TG 14:0_38:4

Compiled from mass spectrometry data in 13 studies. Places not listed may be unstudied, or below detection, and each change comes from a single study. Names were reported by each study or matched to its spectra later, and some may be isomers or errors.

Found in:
• blood plasma (Homo sapiens) | 4 studies
• blood serum (Homo sapiens) | 1 study
• umbilical cord blood plasma (Homo sapiens) | 1 study
• MCF-7 cells (Homo sapiens) | 1 study
• T-47D cells (Homo sapiens) | 1 study
• feces (Homo sapiens) | 1 study
• A549 cells (Homo sapiens) | 1 study
• bone marrow-derived macrophages (Mus musculus) | 1 study
• blood plasma (Mus musculus) | 1 study
• liver (Mus musculus) | 1 study
• white adipose tissue (Myotis lucifugus) | 1 study

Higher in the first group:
• plasma of mice bearing WM3000 human melanoma xenografts | long-chain triglyceride ketogenic diet vs control diet | 1.6× (n=12)
• plasma of mice bearing WM3000 human melanoma xenografts | LCT-MCT ketogenic diet vs control diet | 2.1× (n=12)
• plasma of mice bearing WM47 human melanoma xenografts | long-chain triglyceride ketogenic diet vs control diet | 1.6× (n=7)
• bone marrow-derived macrophages from male C57BL/6J mice | TLR2 ligand (48 h) vs no ligand, both preloaded with acetylated LDL | 2.1× (n=4)
• bone marrow-derived macrophages from male C57BL/6J mice | TLR3 ligand (48 h) vs no ligand, both preloaded with acetylated LDL | 5.6× (n=4)
• bone marrow-derived macrophages from male C57BL/6J mice | TLR4 ligand (48 h) vs no ligand, both preloaded with acetylated LDL | 5.9× (n=4)
• bone marrow-derived macrophages from male C57BL/6J mice | TLR7 ligand (48 h) vs no ligand, both preloaded with acetylated LDL | 6.2× (n=4)
• bone marrow-derived macrophages from male C57BL/6J mice | TLR9 ligand (48 h) vs no ligand, both preloaded with acetylated LDL | 2.2× (n=4)
• bone marrow-derived macrophages differentiated in culture from C57BL/6J mice | TLR3 ligand (24 h) vs untreated | 3.9× (n=4)
• bone marrow-derived macrophages differentiated in culture from C57BL/6J mice | TLR4 ligand (24 h) vs untreated | 2.2× (n=4)
• bone marrow-derived macrophages differentiated in culture from C57BL/6J mice | TLR3 ligand (48 h) vs untreated | 26× (n=4)
• bone marrow-derived macrophages differentiated in culture from C57BL/6J mice | TLR4 ligand (48 h) vs untreated | 12× (n=4); this study has 2 more such comparisons
• liver of adult male mice | chronic 10% CCl4 vs olive oil control | 2.2× (n=6)
• human MCF-7 breast cancer cells | giredestrant (1 nM, 7 days) vs DMSO | 2.4× (n=4)
• human MCF-7 breast cancer cells | palbociclib (200 nM, 7 days) vs DMSO | 1.6× (n=4)
• human MCF-7 breast cancer cells | giredestrant plus palbociclib (7 days) vs DMSO | 7.3× (n=4)
• human T-47D breast cancer cells | giredestrant (1 nM, 7 days) vs DMSO | 1.5× (n=4)
• human T-47D breast cancer cells | giredestrant plus palbociclib (7 days) vs DMSO | 1.7× (n=4)

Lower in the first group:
• human A549 lung cancer cells with doxycycline-inducible NRF2 shRNA and rescue construct | NRF2 Neh4,5 mutant vs luciferase construct, both with doxycycline | 1.7× (n=4)